**Proximity partners of the p38 MAPK PMK-1 versus a GFP control in osmotically stressed Caenorhabditis elegans**

PMK-1, the C. elegans p38 MAP kinase, relays stress and immune signals downstream of the kinase SEK-1. Animals carrying TurboID fused to PMK-1 or to GFP, both driven by the ubiquitous eft-3 promoter, were exposed to osmotic stress at L4 while biotin labelling ran for 3 hours. Streptavidin-purified proteins from the PMK-1 bait were compared with those from the GFP bait under the same stress.

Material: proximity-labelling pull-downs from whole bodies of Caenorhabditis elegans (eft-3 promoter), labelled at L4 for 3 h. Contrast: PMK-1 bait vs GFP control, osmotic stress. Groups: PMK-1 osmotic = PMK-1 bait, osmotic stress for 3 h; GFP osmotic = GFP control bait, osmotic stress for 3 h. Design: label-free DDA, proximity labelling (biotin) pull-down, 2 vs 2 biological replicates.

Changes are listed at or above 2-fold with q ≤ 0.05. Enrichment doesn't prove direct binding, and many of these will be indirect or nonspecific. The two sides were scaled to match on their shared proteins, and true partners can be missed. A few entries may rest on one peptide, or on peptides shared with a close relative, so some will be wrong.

Of 4116 proteins tested, 276 were enriched.

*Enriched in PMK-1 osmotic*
Mitogen-activated protein kinase pmk-1 (pmk-1): 330-fold; SSD domain-containing protein (ptr-4): 33-fold; Myotubularin phosphatase domain-containing protein (CELE_Y48G1C.10): 24-fold; MAP kinase-activated protein kinase mak-2 (mak-2): 22-fold; Histone H1 (CELE_ZK484.3): 18-fold; CYCLIN domain-containing protein (ccnk-1): 18-fold; Conserved plasma membrane protein (CELE_F53B3.5): 18-fold; Integrin alpha ina-1 (ina-1): 16-fold; SPK domain-containing protein (CELE_H05C05.2): 15-fold; AT hook Transcription Factor family (attf-6): 14-fold; Abnormal cell migration protein 38 (mig-38): 14-fold; Putative ribosomal protein S6 kinase alpha-2 (rskn-2): 13-fold; DUF3402 domain-containing protein (farl-11): 13-fold; MAP kinase-activated protein kinase mak-1 (mak-1): 12-fold; Globin-like protein 6 (glb-6): 12-fold; MFS domain-containing protein (CELE_M117.1): 12-fold.
Flocculation protein FLO11-like (CELE_ZK154.5): 11-fold; Zinc finger protein 593 homolog (znf-593): 10-fold; Protein-tyrosine-phosphatase (vhp-1): 10-fold; Solute carrier family 12 protein B0303.11 (B0303.11): 10-fold; Dual specificity mitogen-activated protein kinase kinase sek-1 (sek-1): 9.9-fold; Histone-lysine N-methyltransferase set-17 (set-17): 9.8-fold; Nuclear hormone receptor family member nhr-80 (nhr-80): 9.5-fold; Dystroglycan (dgn-1): 9.2-fold; Sideroflexin-5 (sfxn-5): 8.9-fold; Putative zinc finger protein F44E2.7 (F44E2.7): 8.7-fold; PUM-HD domain-containing protein (puf-8): 8.2-fold; RFC (DNA replication factor) family (rfc-3): 8-fold; C2H2-type domain-containing protein (sdc-1): 7.8-fold; Phosphorylase b kinase regulatory subunit (CELE_Y67D8A.2): 7.8-fold; Autophagy-related protein 2 (atg-2): 7.7-fold; Poly(U)-binding-splicing factor rnp-6 (rnp-6): 7.7-fold.
Ribosomal protein S6 kinase (rskn-1): 7.5-fold; mRNA export factor rae-1 (rae-1): 7.5-fold; PIPK domain-containing protein (ppk-2): 7.3-fold; tRNA-dihydrouridine(47) synthase (CELE_Y37E11B.5): 7-fold; PH domain-containing protein (CELE_M03C11.3): 6.9-fold; NRF domain-containing protein (oac-20): 6.8-fold; SynDaPiN (Synaptic dynamin binding protein) homolog (sdpn-1): 6.7-fold; Protein sumv-2 (sumv-2): 6.7-fold; Transcription initiation factor IIE subunit alpha (gtf-2e1): 6.6-fold; Fidgetin-like protein 1 (figl-1): 6.3-fold; Signal element on autosome protein 2 (sea-2): 6.3-fold; AAA+ ATPase domain-containing protein (CELE_Y53F4B.9): 6.2-fold; tRNA (guanine(26)-N(2))-dimethyltransferase (trm-1): 6.1-fold; Protein lin-36 (lin-36): 6.1-fold; Uncharacterized protein (CELE_T23F4.2): 6.1-fold; AcidPPc domain-containing protein (plpr-1): 5.9-fold.
Probable phosphorylase b kinase regulatory subunit alpha (C14B9.8): 5.8-fold; Nuclear hormone receptor family member nhr-12 (nhr-12): 5.7-fold; C3H1-type domain-containing protein (CELE_T26A8.4): 5.7-fold; CLaudin-like in Caenorhabditis (clc-6): 5.6-fold; Myotubularin-related protein 5 (mtm-5): 5.5-fold; DUF4477 domain-containing protein (C23H3.5): 5.1-fold; Splicing factor 3B subunit 4 (sap-49): 5.1-fold; Nuclear hormone receptor family member nhr-28 (nhr-28): 5-fold; Phosphatidylinositol-3,5-bisphosphate 3-phosphatase mtm-1 (mtm-1): 5-fold; Calnexin (cnx-1): 4.9-fold; Leydig cell tumor 10 kDa protein homolog (CELE_K07F5.15): 4.9-fold; TFIIS N-terminal domain-containing protein (mdt-26): 4.8-fold; Tafazzin family protein (acl-3): 4.8-fold; Phosphorylase kinase (CELE_Y50D7A.3): 4.8-fold; Splicing factor 3B subunit 6-like protein (sftb-6): 4.7-fold; Grainyhead-like protein 1 homolog (grh-1): 4.6-fold.
PseudoU_synth_1 domain-containing protein (pus-1): 4.6-fold; Uncharacterized protein ZK673.4 (ZK673.4): 4.5-fold; Sex-determining transformer protein 2 (tra-2): 4.5-fold; EGF-like domain-containing protein (C09F9.2): 4.5-fold; SeMaPhorin related (smp-1): 4.5-fold; Transcription initiation factor TFIID subunit 4 (taf-4): 4.3-fold; TAF domain-containing protein (taf-6.1): 4.3-fold; Casc1_N domain-containing protein (CELE_M01G5.1): 4.3-fold; Uncharacterized protein F10E9.3 (F10E9.3): 4.3-fold; FHA domain-containing protein (CELE_M4.1): 4.3-fold; Protein FAM91A1 (CELE_F33H2.2): 4.2-fold; Replication termination factor 2 (tads-1): 4.2-fold; USP domain-containing protein (usp-50): 4.2-fold; Zinc finger Ran-binding domain-containing protein 2 (CELE_Y25C1A.8): 4.1-fold; Transcription initiation factor IIE subunit beta (gtf-2e2): 4-fold; Adenylyl CYclase (acy-1): 3.9-fold.
C-type LECtin (clec-26): 3.9-fold; LisH domain-containing protein (CELE_F46B6.5): 3.9-fold; Transcription factor atf-7 (atf-7): 3.9-fold; PHD-type domain-containing protein (taf-3): 3.9-fold; S39A8 protein (CELE_F25E5.8): 3.9-fold; FGFR1 oncogene partner 2 homolog (C14B1.8): 3.8-fold; Small ribosomal subunit protein bS16m (mrps-16): 3.8-fold; Integral membrane protein 2 (C25F6.7): 3.8-fold; Ras-related protein Rab-3 (rab-3): 3.8-fold; SF3b1 domain-containing protein (sftb-1): 3.8-fold; 2-amino-3-carboxymuconate-6-semialdehyde decarboxylase (acsd-1): 3.7-fold; Protein lin-15B (lin-15B): 3.7-fold; DNA ligase 1 (lig-1): 3.6-fold; EGF-like domain-containing protein (CELE_F40A3.2): 3.6-fold; SCO (Yeast Suppressor of Cytochrome Oxidase deficiency) homolog (sco-1): 3.6-fold; Brix domain-containing protein ZK795.3 (ZK795.3): 3.6-fold.
SAP domain-containing protein (C39E9.12): 3.6-fold; DUF3810 domain-containing protein (C23H3.2): 3.6-fold; Protein strawberry notch homolog (let-765): 3.6-fold; Mediator of RNA polymerase II transcription subunit 1.1 (sop-3): 3.5-fold; SAM domain-containing protein (CELE_K04C1.2): 3.5-fold; Histone acetyltransferase (mys-2): 3.5-fold; snRNA-activating protein complex subunit 4 homolog (snpc-4): 3.5-fold; Protein FRG1 homolog (frg-1): 3.4-fold; FHA domain-containing protein (B0511.7): 3.4-fold; Protein SWAP (swp-1): 3.4-fold; Protein F29A7.6 (F29A7.6): 3.4-fold; ERCC4 domain-containing protein (xpf-1): 3.4-fold; TWiK family of potassium channels (twk-22): 3.3-fold; Vacuolar protein sorting-associated protein 28 homolog (CELE_K04F10.3): 3.3-fold; J domain-containing protein (dnj-30): 3.3-fold; RRM domain-containing protein (drr-2): 3.3-fold.
Early ELOngation arrest (CELE_Y67D2.7): 3.3-fold; Bestrophin homolog (best-3): 3.2-fold; tRNA (adenine(58)-N(1))-methyltransferase non-catalytic subunit TRM6 (CELE_ZK858.7): 3.2-fold; Alba domain-containing protein (CELE_ZK632.14): 3.2-fold; Nuclear hormone receptor family member nhr-66 (nhr-66): 3.2-fold; ImmunoGlobulin-like Cell adhesion Molecule family (igcm-1): 3.2-fold; Aminopeptidase-like protein AC3.5 (AC3.5): 3.2-fold; CortBP2 domain-containing protein (C49H3.6): 3.2-fold; AT hook-containing protein attf-4 (attf-4): 3.2-fold; Splicing factor YJU2 (yju-2): 3.2-fold; Peptidyl-prolyl cis-trans isomerase 4 (cyn-4): 3.1-fold; Acetyltransf_18 domain-containing protein (CELE_T03G6.1): 3.1-fold; SANT domain-containing protein (CELE_R151.8): 3.1-fold; Semialdhyde_dh domain-containing protein (C33F10.14): 3.1-fold; Replication stress response regulator SDE2 (sde-2): 3.1-fold; Transcription Factor ThreeC subunit (GTF3C homolog) (tftc-5): 3.1-fold.
BET (Two bromodomains) family protein (bet-2): 3.1-fold; Nuclear transcription factor Y subunit nfya-1 (nfya-1): 3-fold; RNA helicase (ddx-46): 3-fold; Zinc phosphodiesterase ELAC protein 2 homolog (hoe-1): 3-fold; High Incidence of Males (Increased X chromosome loss) (him-18): 2.9-fold; T-box protein 2 (tbx-2): 2.9-fold; JmjC domain-containing histone demethylation protein 1 (jhdm-1): 2.9-fold; Bromo domain-containing protein (CELE_K07E3.1): 2.9-fold; SAC3_GANP domain-containing protein (hpo-10): 2.9-fold; Stress-activated map kinase-interacting protein 1 homolog (sinh-1): 2.9-fold; JmjC domain-containing protein (jmjd-1.2): 2.9-fold; Kinesin-like protein klp-19 (klp-19): 2.9-fold; Probable DNA-directed RNA polymerase III subunit RPC6 (W09C3.4): 2.8-fold; Splicing factor ESS-2 (ess-2): 2.8-fold; RNase_H2-Ydr279 domain-containing protein (CELE_F21D5.6): 2.8-fold; Nuclear Hormone Receptor family (nhr-41): 2.8-fold.
C3H1-type domain-containing protein (zfp-3): 2.8-fold; tRNA (adenine(58)-N(1))-methyltransferase catalytic subunit TRMT61A (CELE_W02A11.1): 2.8-fold; Nuclear factor I family protein (nfi-1): 2.8-fold; Cyclin-dependent kinase 12 (cdk-12): 2.8-fold; Flocculation protein FLO11 (CELE_Y55B1AR.2): 2.8-fold; TSC22 domain family protein 1-like (C30G4.4): 2.8-fold; Sodium- and chloride-dependent betaine transporter (snf-3): 2.8-fold; Protein sumv-1 (sumv-1): 2.7-fold; MADF domain-containing protein (madf-11): 2.7-fold; Uncharacterized protein B0416.5 (B0416.5): 2.7-fold; Probable U2 small nuclear ribonucleoprotein A' (mog-2): 2.7-fold; ANK_REP_REGION domain-containing protein (mlt-2): 2.7-fold; Kruppel-like factor 1 (klf-1): 2.7-fold; Smu-1 suppressor of mec-8 and unc-52 protein (smu-1): 2.7-fold; MOB-like protein phocein (mob-4): 2.7-fold; Transcription initiation factor TFIID subunit 5 (taf-5): 2.7-fold.
STING ER exit protein (CELE_Y66D12A.8): 2.7-fold; Prion-like-(Q/N-rich)-domain-bearing protein (pqn-20): 2.7-fold; WD repeat-containing protein wdr-5.1 (wdr-5.1): 2.7-fold; RUN domain-containing protein (cup-14): 2.7-fold; Homeobox domain-containing protein (ceh-74): 2.7-fold; Heavy chain, Unconventional Myosin (hum-1): 2.7-fold; Transcription factor dpl-1 (dpl-1): 2.6-fold; Endoplasmic reticulum transmembrane protein (4D656): 2.6-fold; Phosphofurin Acidic Cluster Sorting protein homolog (pacs-1): 2.6-fold; Ribosome assembly factor mrt4 (CELE_F10E7.5): 2.6-fold; Cell division cycle protein 73 (cdc-73): 2.6-fold; Protein SPT2 homolog (CELE_T05A12.3): 2.6-fold; LEM protein 2 (lem-2): 2.6-fold; Helicase ARIP4 (rad-26): 2.6-fold; PNPLA domain-containing protein (ipla-7): 2.6-fold; TAF6_C domain-containing protein (taf-6.2): 2.6-fold.
Ammonium_transp domain-containing protein (rhr-1): 2.6-fold; FAM192A_Fyv6_N domain-containing protein (C25A1.1): 2.6-fold; PPIase cyclophilin-type domain-containing protein (cyn-16): 2.6-fold; WD_REPEATS_REGION domain-containing protein (cash-1): 2.5-fold; Fibronectin type-III domain-containing protein (C34C12.2): 2.5-fold; Cell Division Cycle related (cdc-5l): 2.5-fold; Ribosome biogenesis protein NOP53 (Y39B6A.33): 2.5-fold; G-patch domain-containing protein (CELE_T23G7.3): 2.5-fold; PDZ domain-containing protein (CELE_T19B10.5): 2.5-fold; Protein lin-15A (lin-15A): 2.5-fold; Protein timeless homolog (tim-1): 2.5-fold; C3H1-type domain-containing protein (rbm-26): 2.5-fold; C3H1-type domain-containing protein (CELE_F10G7.9): 2.5-fold; Patatin-like phospholipase domain-containing protein ZK370.4 (ZK370.4): 2.5-fold; RING-type E3 ubiquitin transferase (znf-598): 2.5-fold; AAA domain-containing protein (CELE_F45D11.14): 2.5-fold.
Transcription initiation factor TFIID subunit 1 (taf-1): 2.5-fold; RNA-directed RNA polymerase (CELE_F41H10.3): 2.5-fold; BTB domain-containing protein (kvs-1): 2.5-fold; Defective in cullin neddylation protein 1 (dcn-1): 2.5-fold; SRF-dependent transcription regulation-associated protein (CELE_F18C12.3): 2.5-fold; Nuclear pore complex protein Nup98-Nup96 (npp-10): 2.5-fold; Ras-associating domain-containing protein (lin-33): 2.4-fold; NR LBD domain-containing protein (CELE_Y39E4B.10): 2.4-fold; Secretory carrier membrane protein (CELE_T19C4.1): 2.4-fold; aralkylamine N-acetyltransferase (CELE_R05H10.1): 2.4-fold; Acidic leucine-rich nuclear phosphoprotein 32-related protein 1 (F33H2.3): 2.4-fold; Centromere protein S (CELE_Y48E1C.1): 2.4-fold; Uncharacterized protein (CELE_T19B4.5): 2.4-fold; RNase_PH domain-containing protein (exos-4.2): 2.4-fold; C2H2-type domain-containing protein (CELE_Y105E8A.21): 2.4-fold; AAA domain-containing protein (CELE_F16B12.6): 2.4-fold.
Heat shock transcription factor hsf-1 (hsf-1): 2.4-fold; Protein lin-56 (lin-56): 2.3-fold; Complex I-15 kDa (nduf-5): 2.3-fold; INCENP_ARK-bind domain-containing protein (icp-1): 2.3-fold; Mitochondrial Ribosomal Protein, Small (mrps-22): 2.3-fold; Lysine-specific demethylase 9 (dpy-21): 2.3-fold; Nuclear speckle splicing regulatory protein 1 homolog (ccdc-55): 2.3-fold; Calponin-like protein clik-2 (clik-2): 2.3-fold; WD_REPEATS_REGION domain-containing protein (CELE_F49D11.10): 2.3-fold; Choline kinase B2 (ckb-2): 2.3-fold; MICOS complex subunit MIC60-2 (immt-2): 2.3-fold; Smu-2 suppressor of mec-8 and unc-52 protein (smu-2): 2.3-fold; Gex-3-interacting protein 13 (gei-13): 2.3-fold; Protein WBSCR14 homolog (mml-1): 2.3-fold; Nuclear Pore complex Protein (npp-7): 2.2-fold; Ig-like domain-containing protein (zig-11): 2.2-fold.
Small-subunit processome (CELE_F27C1.6): 2.2-fold; CTD small phosphatase-like protein 1 (scpl-1): 2.2-fold; Protein orai (orai-1): 2.2-fold; E2F_TDP domain-containing protein (efl-1): 2.2-fold; Uncharacterized protein F26A3.7 (F26A3.7): 2.2-fold; Gastrulation defective protein 1 (gad-1): 2.2-fold; Uncharacterized protein F07F6.4 (F07F6.4): 2.2-fold; SWI/SNF chromatin-remodeling accessory subunit 2 (swsn-2.2): 2.2-fold; SAM domain-containing protein (bcc-1): 2.2-fold; Yeast PRP (Splicing factor) related (prp-3): 2.2-fold; MEF2 transcription factor homolog (mef-2): 2.2-fold; Relative of Woc homolog (row-1): 2.2-fold; Spindly-like protein spdl-1 (spdl-1): 2.2-fold; Helicase ssl-1 (ssl-1): 2.2-fold; DUF1716 domain-containing protein (ctnb-1): 2.1-fold; CAP-Gly domain-containing linker protein 1 homolog (clip-1): 2.1-fold.
17S U2 SnRNP complex component HTATSF1 (cus-2): 2.1-fold; Nup54 domain-containing protein (npp-1): 2.1-fold; HMG box domain-containing protein (pbrm-1): 2.1-fold; C-type LECtin (clec-36): 2.1-fold; RNA Binding Motif protein homolog (rbm-5): 2.1-fold; Exodeoxyribonuclease III (CELE_W02F12.4): 2.1-fold; Nuclear pore complex protein npp-16 (npp-16): 2.1-fold; C2H2-type domain-containing protein (lin-38): 2.1-fold; Protein kinase domain-containing protein (CELE_T01G5.1): 2.1-fold; C2H2-type domain-containing protein (attf-3): 2.1-fold; Cysteine/serine-rich nuclear protein N-terminal domain-containing protein (C41D11.3): 2.1-fold; Bromodomain-containing protein bet-1 (bet-1): 2.1-fold; Probable methionine-R-sulfoxide reductase B (F44E2.6): 2.1-fold; Myoblast determination protein 1 homolog (hlh-1): 2.1-fold; Ribonuclease P protein subunit p30 (CELE_H35B03.2): 2.1-fold; SET domain-containing protein (CELE_T11G6.5): 2.1-fold.
C2H2-type domain-containing protein (CELE_F54D8.6): 2.1-fold; Transcription factor lin-26 (lin-26): 2.1-fold; GEX Interacting protein (gei-6): 2.1-fold; Host cell factor homolog hcf-1 (hcf-1): 2.1-fold; PSP domain-containing protein (sftb-2): 2.1-fold; NUC153 domain-containing protein (CELE_F58B3.4): 2.1-fold; Histone-lysine N-methyltransferase set-26 (set-26): 2.1-fold; Ribosomal RNA-processing protein 7 homolog (ZC434.4): 2.1-fold; Progestin and AdipoQ Receptor family (paqr-2): 2-fold; Fcf2 domain-containing protein (CELE_Y49F6B.2): 2-fold; Spliceosome-Associated Protein (sap-140): 2-fold; Polyadenylation and cleavage factor homolog 11 (pcf-11): 2-fold; Histone acetyltransferase (pcaf-1): 2-fold; RNA helicase (C46F11.4): 2-fold; Zinc finger CCCH domain-containing protein 14 (sut-2): 2-fold; Zinc finger protein lin-13 (lin-13): 2-fold.
Arrestin_C domain-containing protein (arrd-25): 2-fold; Transcription factor elt-6 (elt-6): 2-fold; B30.2/SPRY domain-containing protein (hrpu-1): 2-fold; Transcription initiation factor IIF subunit alpha (gtf-2f1): 2-fold.

The MAPK-activated kinases MAK-1 and MAK-2, the kinase SEK-1, the phosphatase VHP-1 and the S6 kinase RSKN-2 all rank among the enriched proteins, consistent with a p38 signalling complex. Both sides were stressed, so this comparison identifies PMK-1 neighbours during hyperosmotic stress. It does not measure how stress changes them.